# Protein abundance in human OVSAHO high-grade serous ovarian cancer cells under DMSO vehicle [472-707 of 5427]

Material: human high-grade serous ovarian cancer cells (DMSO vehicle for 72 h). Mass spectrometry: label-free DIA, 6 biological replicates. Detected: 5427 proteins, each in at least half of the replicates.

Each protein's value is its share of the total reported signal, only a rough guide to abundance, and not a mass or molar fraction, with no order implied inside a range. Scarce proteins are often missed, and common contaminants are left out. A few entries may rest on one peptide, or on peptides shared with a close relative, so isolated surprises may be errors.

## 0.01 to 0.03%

- ACOT7
- ACP1
- ACTR3
- ADH5
- AGRN
- AK4
- ALDH2
- ALDH7A1
- ALYREF
- AMPD2
- ANKRD20A8P
- API5
- APOO
- ARF4
- ARL3
- ARMC1
- ARPC3
- ARPC5
- ATP1B3
- ATP5F1E/ATP5F1EP2
- ATP5IF1
- ATP5MC1/ATP5MC3/ATP5MC2
- ATP5ME
- ATP5MG
- ATP5PB
- BAIAP2
- BCL9
- BSG
- BST2
- CALD1
- CAP2
- CARHSP1
- CBX3
- CCT2
- CD47
- CD9
- CDC5L
- CDH6
- CDK1
- CDV3
- CKAP4
- CLIC4
- CLTA
- COLGALT1
- COPA
- COPB2
- COPG2
- COX6C
- COX7A2
- CPNE3
- CPSF7
- CRYZ
- CSDE1
- CSTF2
- CTNNAL1
- CWC25
- CYB5B
- DARS1
- DBI
- DDX39A
- DDX46
- DECR1
- DENR
- DNAJA1
- DNAJA2
- DNASE2
- DNM2
- DNPH1
- DPYSL2
- DSTN
- DYNC1I2
- DYNLRB1
- ECHS1
- ECI1
- EIF2S3
- EIF3B
- EIF3J
- EIF4A3
- ELAVL1
- EMD
- ERP44
- EZR
- FAM162A
- FASN
- FBL
- FEN1
- FER
- FH
- FIS1
- FKBP3
- FKBP4
- FKBP8
- FUBP3
- G3BP1
- G6PD
- GARS1
- GET3
- GLS
- GMPS
- GOT1
- GOT2
- GPX8
- GSS
- GTF2I
- HAPLN1
- HARS1
- HLA-E
- HMGA1
- HMGB1
- HMGB2
- HNRNPA3
- HNRNPD
- HNRNPF
- IARS1
- IMMT
- IPO5
- KIF5B
- KPNB1
- L1CAM
- LAMP2
- LMAN1
- LRPPRC
- LRRCC1
- LSM14A
- LSS
- MAP2K1
- MARCKS
- MARS1
- MAT2A
- MGST3
- MKLN1
- MOGS
- MRPL22
- MTHFD1
- MYH10
- MYO5C
- MYOF
- NAMPT
- NCAM1
- NDUFB10
- NDUFB11
- NNMT
- NUTF2
- PABPC4
- PAFAH1B3
- PAK2
- PCNA
- PDCD6IP
- PDHA1
- PDHB
- PEX11B
- PFDN5
- PFN2
- PGLS
- PGRMC1
- PIN4
- PLEC
- PODXL
- POTEJ
- PRKDC
- PRRC2C
- PSMA1
- PSMA4
- PSMA5
- PSMB1
- PSMC2
- PSME3
- RABL3
- RAD23A
- RAD23B
- RAD50
- RARS1
- RBBP4
- RBBP7
- RBM14
- RBM3
- RBM8A
- RBP1
- RCC1
- RCOR1
- RNH1
- RPL18A
- RPL32
- RPL35A
- RPS23
- RPS24
- RPS6KC1
- RTTN
- RUVBL1
- S100A16
- SAFB2
- SEC22B
- SEC31A
- SEC61B
- SEPTIN9
- SERPINB6
- SERPINH1
- SFXN1
- SH3BGRL
- SMC4
- SNRNP70
- SNRPA1
- SNRPD3
- SNU13
- SORL1
- SPTAN1
- SRM
- SRP14
- SRRT
- STOML2
- SYPL1
- TCF4
- TCOF1
- TFRC
- TMA7B/TMA7
- TMEM109
- TMEM205
- TOMM34
- TPD52
- TPP2
- TPR
- TTC1
- TXNDC12
- TXNDC5
- UBA2
- UBE2D3/UBE2D2
- UBE2I
- UPF1
- URI1
- VAT1
- VMA21
- VTA1
- WDR1
- WDR17
- WDR77
- YWHAG